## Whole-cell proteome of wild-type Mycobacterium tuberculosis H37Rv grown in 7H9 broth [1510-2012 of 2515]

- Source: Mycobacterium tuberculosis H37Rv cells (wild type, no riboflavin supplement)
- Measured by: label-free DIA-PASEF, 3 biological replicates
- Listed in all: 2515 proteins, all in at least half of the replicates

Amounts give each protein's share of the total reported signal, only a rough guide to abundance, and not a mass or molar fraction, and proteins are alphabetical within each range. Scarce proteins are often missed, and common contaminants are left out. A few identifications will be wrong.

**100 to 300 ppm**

| gene | name |
| --- | --- |
| accA2 | Probable acetyl-/propionyl-coenzyme A carboxylase alpha chain (alpha subunit) AccA2: biotin carboxylase + biotin carboxyl carrier protein (BCCP) |
| aceAa | Putative isocitrate lyase subunit A |
| adh | Probable alcohol dehydrogenase adh |
| adhA | Probable alcohol dehydrogenase AdhA |
| adhE1 | Probable zinc-type alcohol dehydrogenase (E subunit) AdhE1 |
| aroK | Shikimate kinase |
| aspC | Alanine aminotransferase |
| caeB | Carboxylesterase B |
| cas6 | CRISPR-associated endoribonuclease Cas6 |
| coaD | Phosphopantetheine adenylyltransferase |
| cobK | Precorrin-6A reductase |
| cobM | Precorrin-4 C(11)-methyltransferase |
| cobQ | Cobyric acid synthase |
| cpfC | Coproporphyrin III ferrochelatase |
| ctpG | Probable cation-transporting ATPase G |
| cut7 | Carboxylesterase Culp1 |
| cwlM | N-acetylmuramoyl-L-alanine amidase CwlM |
| cysD | Sulfate adenylyltransferase subunit 2 |
| cysG |  |
| dao | D-amino-acid oxidase |
| dapF | Diaminopimelate epimerase |
| dgt | Deoxyguanosinetriphosphate triphosphohydrolase-like protein |
| eccD2 | ESX-2 secretion system protein eccD2 |
| echA10 | Probable enoyl-CoA hydratase EchA10 (enoyl hydrase) (unsaturated acyl-CoA hydratase) (crotonase) |
| ephA | Epoxide hydrolase A |
| espE | ESX-1 secretion-associated protein EspE |
| fadD16 | Possible fatty-acid-CoA ligase FadD16 (fatty-acid-CoA synthetase) (fatty-acid-CoA synthase) |
| fadE27 | Acyl-CoA dehydrogenase FadE27 |
| fadE34 | Acyl-CoA dehydrogenase FadE34 |
| fadE9 | Probable acyl-CoA dehydrogenase FadE9 |
| fbiC | FO synthase |
| fdxB | Possible electron transfer protein FdxB |
| frdA | Fumarate reductase flavoprotein subunit |
| glgB | 1,4-alpha-glucan branching enzyme GlgB |
| glgC | Glucose-1-phosphate adenylyltransferase |
| glnA3 | Probable glutamine synthetase GlnA3 (glutamine synthase) (GS-I) |
| glpD1 | Glycerol-3-phosphate dehydrogenase 1 |
| glyA2 | Serine hydroxymethyltransferase 2 |
| gpm2 | Acid phosphatase |
| hsaE | Probable hydratase |
| hsaG | Propanal dehydrogenase (CoA-propanoylating) |
| htdZ | 3-hydroxyacyl-thioester dehydratase Z |
| iunH | Probable nucleoside hydrolase IunH (purine nucleosidase) |
| lhr | Probable ATP-dependent helicase Lhr (large helicase-related protein) |
| lipW | Possible esterase LipW |
| lppH | Possible conserved lipoprotein LppH |
| mbtB | Phenyloxazoline synthase MbtB |
| mbtE | Peptide synthetase MbtE (peptide synthase) |
| mftF | Pre-mycofactocin glycosyltransferase |
| mku | Non-homologous end joining protein Ku |
| mmaA3 | Methoxy mycolic acid synthase MmaA3 |
| mmcO | Multicopper oxidase MmcO |
| moaE2 | Molybdopterin molybdenumtransferase 2 |
| mog | Probable molybdopterin biosynthesis Mog protein |
| mutB | Probable methylmalonyl-CoA mutase large subunit |
| mycP2 | Mycosin-2 |
| nuoE | NADH-quinone oxidoreductase subunit E |
| nuoN | NADH-quinone oxidoreductase subunit N |
| otsB | Trehalose-phosphate phosphatase |
| oxcA | Probable oxalyl-CoA decarboxylase OxcA |
| papA1 | 2'-acyl-2-O-sulfo-trehalose (hydroxy)phthioceranyltransferase PapA1 |
| pdxH | Pyridoxine 5'-phosphate oxidase |
| PE15 | PE family immunomodulator PE15 |
| php | Phosphotriesterase homology protein |
| pks1 | Putative inactive phenolphthiocerol synthesis polyketide synthase type I Pks1 |
| pks11 | Methyl-branched alkylpyrone synthesis polyketide synthase-like Pks11 |
| plcB | Phospholipase C B |
| proB | Glutamate 5-kinase |
| prpC | 2-methylcitrate synthase |
| prpR | HTH-type transcriptional regulator PrpR |
| pyrD | Dihydroorotate dehydrogenase (quinone) |
| pyrE | Orotate phosphoribosyltransferase |
| ramB | HTH-type transcriptional regulator RamB |
| ribBA | Riboflavin biosynthesis protein RibBA |
| rimP | Ribosome maturation factor RimP |
| rnc | Ribonuclease 3 |
| rpmG2 | Large ribosomal subunit protein bL33B |
| rraA | Putative 4-hydroxy-4-methyl-2-oxoglutarate aldolase |
| rsbW | Anti-sigma-F factor RsbW |
| rsmH | Ribosomal RNA small subunit methyltransferase H |
| Rv0023 | Uncharacterized HTH-type transcriptional regulator Rv0023 |
| Rv0038 | UPF0301 protein Rv0038 |
| Rv0073 | Uncharacterized ABC transporter ATP-binding protein Rv0073 |
| Rv0080 | Uncharacterized protein Rv0080 |
| Rv0196 | Uncharacterized HTH-type transcriptional regulator Rv0196 |
| Rv0324 | HTH-type transcriptional regulator Rv0324 |
| Rv0333 | Unknown protein |
| Rv0356c | Conserved protein |
| Rv0479c | Uncharacterized protein Rv0479c |
| Rv0485 | Transcriptional regulator Rv0485 |
| Rv0526 | Possible thioredoxin protein (thiol-disulfide interchange protein) |
| Rv0556 | Probable conserved transmembrane protein |
| Rv0575c | Possible oxidoreductase |
| Rv0628c | Uncharacterized protein Rv0628c |
| Rv0690c | DUF2332 domain-containing protein |
| Rv0737 | Possible transcriptional regulatory protein |
| Rv0760c | Conserved protein |
| Rv0875c | Uncharacterized protein Rv0875c |
| Rv0885 | Uncharacterized protein Rv0885 |
| Rv0913c | Possible dioxygenase |
| Rv0923c | Phage-related replication protein |
| Rv1024 | Possible conserved membrane protein |
| Rv1100 | Conserved protein |
| Rv1148c | Uncharacterized protein Rv1148c |
| Rv1278 | Uncharacterized protein Rv1278 |
| Rv1377c | Putative transferase |
| Rv1393c | Probable monoxygenase |
| Rv1422 | Putative gluconeogenesis factor |
| Rv1431 | Conserved membrane protein |
| Rv1591 | Uncharacterized protein Rv1591 |
| Rv1647 | Adenylate cyclase (ATP pyrophosphate-lyase) (adenylyl cyclase) |
| Rv1711 | Uncharacterized RNA pseudouridine synthase Rv1711 |
| Rv1730c | Possible penicillin-binding protein |
| Rv1842c | UPF0053 protein Rv1842c |
| Rv1847 | Putative esterase Rv1847 |
| Rv1894c | Uncharacterized protein |
| Rv1927 | Conserved hypothetical protein |
| Rv1996 | Universal stress protein Rv1996 |
| Rv2006 | Uncharacterized glycosyl hydrolase Rv2006 |
| Rv2037c | Conserved transmembrane protein |
| Rv2067c | Uncharacterized protein Rv2067c |
| Rv2113 | Probable integral membrane protein |
| Rv2134c | Conserved protein |
| Rv2148c | Pyridoxal phosphate homeostasis protein |
| Rv2230c | GTP cyclohydrolase 1 type 2 homolog |
| Rv2264c | Conserved hypothetical proline rich protein |
| Rv2282c | Uncharacterized HTH-type transcriptional regulator Rv2282c |
| Rv2366c | UPF0053 protein Rv2366c |
| Rv2522c | Peptidase M20 dimerisation domain-containing protein |
| Rv2574 | Uncharacterized protein Rv2574 |
| Rv2632c | Uncharacterized protein Rv2632c |
| Rv2680 | Conserved protein |
| Rv2699c | dUTPase |
| Rv2714 | Conserved alanine and leucine rich protein |
| Rv2775 | Probable N-acetyltransferase Rv2775 |
| Rv2782c | Uncharacterized zinc protease Rv2782c |
| Rv3031 | Probable 1,4-alpha-glucan branching enzyme Rv3031 |
| Rv3071 | Conserved hypothetical protein |
| Rv3092c | Probable conserved integral membrane protein |
| Rv3194c | Possible conserved secreted protein |
| Rv3198A | Putative glutaredoxin Rv3198A |
| Rv3225c | GCN5-related N-acetyltransferase, phosphorylase |
| Rv3259 | Conserved hypothetical protein |
| Rv3435c | Probable conserved transmembrane protein |
| Rv3579c | Uncharacterized tRNA/rRNA methyltransferase Rv3579c |
| Rv3661 | Probable phosphatase Rv3661 |
| Rv3717 | N-acetylmuramoyl-L-alanine amidase Rv3717 |
| Rv3863 | Unknown alanine rich protein |
| Rv3920c | Conserved protein similar to jag protein |
| sirR | Probable transcriptional repressor SirR |
| tagA | Probable DNA-3-methyladenine glycosylase I TagA (tag I) (3-methyladenine-DNA glycosylase I, constitutive) (DNA-3-methyladenine glycosidase I) |
| TB18.5 | Conserved protein TB18.5 |
| TB22.2 | Esterase Rv3036c |
| tcrX | Probable transcriptional regulatory protein TcrX |
| thiO | Possible thiamine biosynthesis oxidoreductase ThiO |
| treY | Putative maltooligosyl trehalose synthase |
| trmB | tRNA (guanine-N(7)-)-methyltransferase |
| ureG | Urease accessory protein UreG |
| uvrC | UvrABC system protein C |
| uvrD2 | ATP-dependent DNA helicase UvrD2 |
| yrbE1B | Conserved integral membrane protein YrbE1B |
| yrbE4A | Conserved integral membrane protein YrbE4A. Possible ABC transporter. |

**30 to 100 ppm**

| id | protein name |
| --- | --- |
| accD3 | Probable biotin-dependent acyl-coenzyme A carboxylase beta3 subunit |
| accE5 | Biotin-dependent acetyl-/propionyl-coenzyme A carboxylase epsilon subunit |
| adhD | Putative alcohol dehydrogenase D |
| aftB | Terminal beta-(1->2)-arabinofuranosyltransferase |
| amiB1 | Probable amidohydrolase AmiB1 (aminohydrolase) |
| amiD | Putative amidase AmiD |
| arfC | Uncharacterized membrane protein ArfC |
| argF | Ornithine carbamoyltransferase |
| aroB | 3-dehydroquinate synthase |
| atpB | ATP synthase subunit a |
| atsD | Possible arylsulfatase AtsD (aryl-sulfate sulphohydrolase) (arylsulphatase) |
| bioD | Dethiobiotin synthetase BioD |
| bioF1 | 8-amino-7-oxononanoate synthase 1 |
| birA | Biotin--[acetyl-CoA-carboxylase] ligase |
| cei | Cell envelope integrity protein Cei |
| cfp6 | Low molecular weight protein antigen 6 |
| chp2 | Diacyltrehalose acyltransferase Chp2 |
| chsH3 | Enoyl-CoA hydratase ChsH3 |
| clgR | Transcriptional regulator ClgR |
| cmk | Cytidylate kinase |
| cobG | Precorrin-3B synthase CobG |
| cobIJ | Cobalamin biosynthesis protein CobIJ |
| cpsA | Possible conserved protein CpsA |
| cpsY | Exopolysaccharide phosphotransferase CpsY |
| ctpB | Cation-transporting P-type ATPase B |
| ctpE | Calcium-transporting ATPase CtpE |
| ctpF | Probable cation-transporting ATPase F |
| cycA | Probable D-serine/alanine/glycine transporter protein CycA |
| cyp121 | Mycocyclosin synthase |
| cyp136 | Putative cytochrome P450 136 |
| cyp137 | Putative cytochrome P450 137 |
| cysA | Sulfate/thiosulfate import ATP-binding protein CysA |
| deoC | Deoxyribose-phosphate aldolase |
| dnaB | Replicative DNA helicase DnaB |
| dppA | Probable periplasmic dipeptide-binding lipoprotein DppA |
| dsbF | Probable conserved lipoprotein DsbF |
| dus | Probable tRNA-dihydrouridine synthase |
| dyp | Dye-decolorizing peroxidase |
| echA12 | Probable enoyl-CoA hydratase EchA12 |
| echA19 | Enoyl-CoA hydratase EchA19 |
| echA20 | (7aS)-7a-methyl-1,5-dioxo-2,3,5,6,7,7a-hexahydro-1H-indene-carboxyl-CoA hydrolase |
| egtE | Probable hercynylcysteine sulfoxide lyase |
| end | Probable endonuclease 4 |
| espL | ESX-1 secretion-associated protein EspL |
| esxJ | ESAT-6-like protein EsxJ |
| fabG2 | Uncharacterized oxidoreductase Rv1350 |
| fadE16 | Possible acyl-CoA dehydrogenase FadE16 |
| fadE20 | Probable acyl-CoA dehydrogenase FadE20 |
| fadE31 | Probable acyl-CoA dehydrogenase FadE31 |
| fadE8 | Probable acyl-CoA dehydrogenase FadE8 |
| far | Probable fatty-acid-CoA racemase Far |
| fbiA | Phosphoenolpyruvate transferase |
| folK | 2-amino-4-hydroxy-6-hydroxymethyldihydropteridine pyrophosphokinase |
| folP2 | Inactive dihydropteroate synthase 2 |
| ggtA | Probable bifunctional acylase GgtA: cephalosporin acylase (GL-7ACA acylase) + gamma-glutamyltranspeptidase (GGT) |
| glbO | Group 2 truncated hemoglobin GlbO |
| glfT1 | Galactofuranosyltransferase GlfT1 |
| glnD | Bifunctional uridylyltransferase/uridylyl-removing enzyme |
| glnH | Probable glutamine-binding lipoprotein GlnH (GLNBP) |
| glpQ1 | Probable glycerophosphodiester phosphodiesterase 1 |
| gmk | Guanylate kinase |
| gnd1 | Probable 6-phosphogluconate dehydrogenase Gnd1 |
| gpgP | Glucosyl-3-phosphoglycerate phosphatase |
| hflX | Probable GTP-binding protein HflX |
| hisH | Imidazole glycerol phosphate synthase subunit HisH |
| holA | Probable DNA polymerase III subunit delta |
| hsaF | 4-hydroxy-2-oxohexanoate aldolase |
| hspR | Probable heat shock protein transcriptional repressor HspR (MerR family) |
| icd-1 | Isocitrate dehydrogenase [NADP] 1 |
| ipdE1 | Acyl-CoA dehydrogenase IpdE1 |
| ipdE2 | Acyl-CoA dehydrogenase IpdE2 |
| ipdF | (5R,7aS)-5-hydroxy-7a-methyl-1-oxo-2,3,5,6,7,7a-hexahydro-1H-indene-carboxyl-CoA reductase |
| iscS | IscS-like cysteine desulfurase |
| kdpD | Sensor protein KdpD |
| khpA | RNA-binding protein KhpA |
| kstR | HTH-type transcriptional repressor KstR |
| ligC | DNA ligase C |
| lppW | Putative lipoprotein LppW |
| lpqT | Putative lipoprotein LpqT |
| map-1 | Methionine aminopeptidase 1 |
| mbtF | Peptide synthetase MbtF (peptide synthase) |
| mbtM | Medium/long-chain-fatty-acid--[acyl-carrier-protein] ligase MbtM |
| mce2R | HTH-type transcriptional regulator Mce2R |
| mce3R | Transcriptional repressor Mce3R |
| mctB | Copper transporter MctB |
| mddA | Methanethiol S-methyltransferase |
| menE | Probable 2-succinylbenzoate--CoA ligase |
| menJ | Menaquinone reductase |
| miaB | tRNA-2-methylthio-N(6)-dimethylallyladenosine synthase |
| mmpL1 | Probable transport protein MmpL1 |
| mmpL10 | Acyltrehalose exporter MmpL10 |
| mmpL11 | Heme uptake protein MmpL11 |
| mmpS3 | Probable transport accessory protein MmpS3 |
| mmpS5 | Siderophore export accessory protein MmpS5 |
| moaA2 | GTP 3',8-cyclase 2 |
| moaE1 | Molybdopterin synthase catalytic subunit 1 |
| mobA | Probable molybdenum cofactor guanylyltransferase |
| mpt70 | Immunogenic protein MPT70 |
| mpt83 | Cell surface glycolipoprotein MPT83 |
| mshA | D-inositol 3-phosphate glycosyltransferase |
| msrA | Peptide methionine sulfoxide reductase MsrA |
| msrB | Probable peptide methionine sulfoxide reductase MsrB (protein-methionine-R-oxide reductase) (peptide met(O) reductase) |
| mtb12 | Low molecular weight antigen MTB12 |
| murB | UDP-N-acetylenolpyruvoylglucosamine reductase |
| murI | Glutamate racemase |
| mutT2 | Putative 8-oxo-dGTP diphosphatase 2 |
| mutT4 | Putative mutator protein MutT4 |
| mycP1 | Mycosin-1 |
| mymA | Putative FAD-containing monooxygenase MymA |
| nei1 | Endonuclease 8 1 |
| nlhH | Carboxylesterase NlhH |
| nrdF2 | Ribonucleoside-diphosphate reductase subunit beta nrdF2 |
| nrnA | Bifunctional oligoribonuclease and PAP phosphatase NrnA |
| nucS | Endonuclease NucS |
| nuoH | NADH-quinone oxidoreductase subunit H |
| nuoI | NADH-quinone oxidoreductase subunit I |
| opcA | Putative OXPP cycle protein OpcA |
| OprA | Osmosensory protein A |
| papA3 | Acyltransferase PapA3 |
| patA | Phosphatidylinositol mannoside acyltransferase |
| phoH2 | Protein PhoH2 |
| phoR | Possible two component system response sensor kinase membrane associated PhoR |
| pimB | GDP-mannose-dependent alpha-(1-6)-phosphatidylinositol monomannoside mannosyltransferase |
| pimF | Putative glycosyltransferases |
| pknJ | Serine/threonine-protein kinase PknJ |
| pks9 | Probable polyketide synthase Pks9 |
| pmmB | Probable phosphomannomutase PmmB (phosphomannose mutase) |
| PPE20 | Uncharacterized PPE family protein PPE20 |
| PPE40 | Uncharacterized PPE family protein PPE40 |
| ppgK | Polyphosphate glucokinase |
| priA | Probable replication restart protein PriA |
| purE | N5-carboxyaminoimidazole ribonucleotide mutase |
| rbpA | RNA polymerase-binding protein RbpA |
| recC | RecBCD enzyme subunit RecC |
| recD | RecBCD enzyme subunit RecD |
| ribF |  |
| rimM | Ribosome maturation factor RimM |
| rip3 | Putative zinc metalloprotease Rip3 |
| ripA | Peptidoglycan endopeptidase RipA |
| rmlD | dTDP-4-dehydrorhamnose reductase |
| rsmG | Ribosomal RNA small subunit methyltransferase G |
| Rv0034 | Uncharacterized protein Rv0034 |
| Rv0047c | Conserved protein |
| Rv0052 | Conserved protein |
| Rv0074 | Conserved protein |
| Rv0102 | Uncharacterized protein Rv0102 |
| Rv0121c | Conserved protein |
| Rv0138 | Conserved hypothetical protein |
| Rv0163 | Conserved protein |
| Rv0175 | Probable conserved Mce associated membrane protein |
| Rv0200 | Possible conserved transmembrane protein |
| Rv0201c | Conserved protein |
| Rv0207c | NYN domain-containing protein |
| Rv0249c | Probable succinate dehydrogenase [membrane anchor subunit] (succinic dehydrogenase) |
| Rv0250c | Uncharacterized protein Rv0250c |
| Rv0263c | Carboxyltransferase domain-containing protein |
| Rv0311 | Unknown protein |
| Rv0314c | Possible conserved membrane protein |
| Rv0348 | Possible transcriptional regulatory protein |
| Rv0349 | Hypothetical protein |
| Rv0364 | Uncharacterized membrane protein Rv0364 |
| Rv0376c | XshC-Cox1 family protein |
| Rv0377 | Uncharacterized HTH-type transcriptional regulator Rv0377 |
| Rv0406c | Beta lactamase like protein |
| Rv0430 | Conserved hypothetical protein |
| Rv0473 | Possible conserved transmembrane protein |
| Rv0481c | Uncharacterized protein Rv0481c |
| Rv0487 | Uncharacterized protein Rv0487 |
| Rv0539 | Uncharacterized glycosyltransferase Rv0539 |
| Rv0540 | Conserved hypothetical protein |
| Rv0546c | Conserved protein |
| Rv0552 | Conserved protein |
| Rv0565c | Probable monooxygenase |
| Rv0567 | Probable methyltransferase/methylase |
| Rv0597c | ATP-binding protein |
| Rv0679c | Conserved threonine rich protein |
| Rv0681 | Uncharacterized HTH-type transcriptional regulator Rv0681 |
| Rv0738 | Uncharacterized protein Rv0738 |
| Rv0740 | Protein Rv0740 |
| Rv0786c | Protein Rv0786c |
| Rv0792c | HTH-type transcriptional regulator Rv0792c |
| Rv0795 | Insertion element IS6110 uncharacterized 12.0 kDa protein |
| Rv0801 | Conserved protein |
| Rv0897c | Uncharacterized protein Rv0897c |
| Rv0907 | Conserved protein |
| Rv0911 | Conserved protein |
| Rv0941c | STAS domain-containing protein |
| Rv0959 | Uncharacterized protein Rv0959 |
| Rv0987 | Uncharacterized ABC transporter permease protein Rv0987 |
| Rv0991c | Conserved serine rich protein |
| Rv1044 | Conserved hypothetical protein |
| Rv1061 | Conserved protein |
| Rv1062 | Conserved hypothetical protein |
| Rv1101c | Putative transport protein Rv1101c |
| Rv1111c | DUF6542 domain-containing protein |
| Rv1117 | Conserved protein |
| Rv1152 | HTH-type transcriptional regulator Rv1152 |
| Rv1204c | AAA+ ATPase domain-containing protein |
| Rv1211 | Conserved protein |
| Rv1216c | Probable conserved integral membrane protein |
| Rv1226c | Probable transmembrane protein |
| Rv1290c | Uncharacterized protein Rv1290c |
| Rv1314c | Corrinoid adenosyltransferase |
| Rv1319c | Uncharacterized protein Rv1319c |
| Rv1322A | Conserved protein |
| Rv1333 | Uncharacterized aminopeptidase Rv1333 |
| Rv1341 | dITP/XTP pyrophosphatase |
| Rv1362c | Uncharacterized protein Rv1362c |
| Rv1366 | Uncharacterized protein Rv1366 |
| Rv1419 | Uncharacterized protein Rv1419 |
| Rv1433 | Probable L,D-transpeptidase 3 |
| Rv1439c | Unknown protein |
| Rv1455 | Conserved protein |
| Rv1474c | HTH-type transcriptional repressor Rv1474c |
| Rv1532c | Thioesterase domain-containing protein |
| Rv1540 | Uncharacterized RNA pseudouridine synthase Rv1540 |
| Rv1576c | Probable PhiRv1 phage protein |
| Rv1586c | Probable PhiRv1 integrase |
| Rv1592c | Probable inactive lipase Rv1592c |
| Rv1597 | Hypothetical protein |
| Rv1628c | Conserved protein |
| Rv1637c | Conserved protein |
| Rv1688 | Putative 3-methyladenine DNA glycosylase |
| Rv1691 | Conserved hypothetical protein |
| Rv1697 | Conserved hypothetical protein |
| Rv1727 | Conserved hypothetical protein |
| Rv1761c | Possible exported protein |
| Rv1825 | UPF0749 protein Rv1825 |
| Rv1828 | Uncharacterized HTH-type transcriptional regulator Rv1828 |
| Rv1829 | Uncharacterized protein Rv1829 |
| Rv1835c | Putative serine esterase Rv1835c |
| Rv1841c | Uncharacterized protein Rv1841c |
| Rv1865c | Probable short-chain type dehydrogenase |
| Rv1868 | Conserved hypothetical protein |
| Rv1885c | Secreted chorismate mutase |
| Rv1904 | Conserved hypothetical protein |
| Rv1998c | Uncharacterized protein Rv1998c |
| Rv2004c | Uncharacterized protein Rv2004c |
| Rv2041c | Probable sugar-binding lipoprotein |
| Rv2082 | Uncharacterized protein Rv2082 |
| Rv2141c | Conserved protein |
| Rv2170 | GCN5-like protein acetyltransferase Rv2170 |
| Rv2190c | Probable endopeptidase Rv2190c |
| Rv2235 | Uncharacterized SURF1-like protein Rv2235 |
| Rv2237 | Uncharacterized protein Rv2237 |
| Rv2250c | Uncharacterized HTH-type transcriptional regulator Rv2250c |
| Rv2257c | Conserved protein |
| Rv2287 | Uncharacterized Na(+)/H(+) exchanger Rv2287 |
| Rv2302 | Uncharacterized protein Rv2302 |
| Rv2303c | Probable antibiotic-resistance protein |
| Rv2313c | Uncharacterized protein Rv2313c |
| Rv2324 | HTH-type transcriptional regulator Rv2324 |
| Rv2337c | Nitroreductase domain-containing protein |
| Rv2368c | PhoH-like protein |
| Rv2420c | Conserved hypothetical protein |
| Rv2426c | AAA+ ATPase domain-containing protein |
| Rv2475c | Conserved protein |
| Rv2488c | Probable transcriptional regulatory protein (LuxR-family) |
| Rv2532c | Antitermination protein NusB |
| Rv2553c | Probable conserved membrane protein |
| Rv2559c | Uncharacterized AAA domain-containing protein Rv2559c |
| Rv2569c | Uncharacterized protein Rv2569c |
| Rv2624c | Universal stress protein Rv2624c |
| Rv2658c | Uncharacterized protein Rv2658c |
| Rv2670c | Cell division protein ZapE |
| Rv2694c | Conserved protein |
| Rv2698 | Probable conserved alanine rich transmembrane protein |
| Rv2709 | Probable conserved transmembrane protein |
| Rv2717c | Peroxynitrite isomerase 1 |
| Rv2772c | Probable conserved transmembrane protein |
| Rv2781c | Possible alanine rich oxidoreductase |
| Rv2802c | Hypothetical arginine and alanine rich protein |
| Rv2826c | Nucleotidyl transferase AbiEii/AbiGii toxin family protein |
| Rv2827c | AbiEi antitoxin C-terminal domain-containing protein |
| Rv2843 | Probable conserved transmembrane alanine rich protein |
| Rv2913c | Uncharacterized protein Rv2913c |
| Rv2915c | Uncharacterized protein Rv2915c |
| Rv2926c | Uncharacterized protein Rv2926c |
| Rv2927c | Uncharacterized protein Rv2927c |
| Rv2958c | PGL/p-HBAD biosynthesis glycosyltransferase Rv2958c |
| Rv2990c | Class I SAM-dependent methyltransferase |
| Rv3033 | Unknown protein |
| Rv3077 | Possible hydrolase |
| Rv3096 | Conserved hypothetical protein |
| Rv3120 | Conserved hypothetical protein |
| Rv3160c | Possible transcriptional regulatory protein (probably TetR-family) |
| Rv3161c | Possible dioxygenase |
| Rv3173c | Probable transcriptional regulatory protein (probably TetR/AcrR-family) |
| Rv3179 | Conserved protein |
| Rv3196A | Unknown protein |
| Rv3207c | Conserved protein |
| Rv3210c | Conserved protein |
| Rv3226c | Abasic site processing protein |
| Rv3230c | NADPH oxidoreductase |
| Rv3267 | Conserved protein (CPSA-related protein) |
| Rv3277 | Probable conserved transmembrane protein |
| Rv3304 | Conserved protein |
| Rv3371 | Putative diacyglycerol O-acyltransferase Rv3371 |
| Rv3399 | Putative S-adenosyl-L-methionine-dependent methyltransferase Rv3399 |
| Rv3480c | Putative diacyglycerol O-acyltransferase Rv3480c |
| Rv3530c | Possible oxidoreductase |
| Rv3647c | Uncharacterized protein |
| Rv3662c | Fido domain-containing protein |
| Rv3672c | Nudix hydrolase domain-containing protein |
| Rv3673c | Possible membrane-anchored thioredoxin-like protein (thiol-disulfide interchange related protein) |
| Rv3688c | Conserved protein |
| Rv3694c | Possible conserved transmembrane protein |
| Rv3730c | DNA ligase D polymerase domain-containing protein |
| Rv3736 | Transcriptional regulatory protein (probably AraC/XylS-family) |
| Rv3755c | Conserved protein |
| Rv3784 | Possible dTDP-glucose 4,6-dehydratase |
| Rv3806c | Decaprenyl-phosphate phosphoribosyltransferase |
| Rv3813c | Conserved protein |
| Rv3817 | Possible phosphotransferase |
| Rv3856c | Polymerase/histidinol phosphatase N-terminal domain-containing protein |
| Rv3860 | Conserved protein |
| Rv3902c | Immunity factor for TNT |
| sapM | Phosphatidylinositol-3-phosphatase |
| scpB | Possible segregation and condensation protein ScpB |
| sdaA | L-serine dehydratase |
| senX3 | Sensor-like histidine kinase SenX3 |
| sigF | RNA polymerase sigma factor SigF |
| sigG | ECF RNA polymerase sigma factor SigG |
| sigJ | ECF RNA polymerase sigma factor SigJ |
| smpB | SsrA-binding protein |
| sugB | Trehalose transport system permease protein SugB |
| tcrY | Probable sensor histidine kinase TcrY |
| thiD | Hydroxymethylpyrimidine/phosphomethylpyrimidine kinase |
| thiG | Thiazole synthase |
| thiL | Thiamine-monophosphate kinase |
| thyA | Thymidylate synthase ThyA |
| tmk | Thymidylate kinase |
| trmD | tRNA (guanine-N(1)-)-methyltransferase |
| truA | tRNA pseudouridine synthase A |
| truB | tRNA pseudouridine synthase B |
| upp | Uracil phosphoribosyltransferase |
| vapC17 | Ribonuclease VapC17 |
| vapC33 | Ribonuclease VapC33 |
| vapC45 | Putative ribonuclease VapC45 |
| xerD | Tyrosine recombinase XerD |
| xylB | Possible D-xylulose kinase XylB (xylulokinase) (xylulose kinase) |